# Neurospora crassa xr, Xylose reductase

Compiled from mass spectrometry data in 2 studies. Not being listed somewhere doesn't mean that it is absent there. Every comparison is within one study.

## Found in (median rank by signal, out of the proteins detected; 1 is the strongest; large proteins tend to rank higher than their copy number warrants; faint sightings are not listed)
- mycelium: #840 of 3600 (1 study)
- conidia: #1300 of 3600 (1 study)
- cultured cells: #1600 of 2800 (1 study)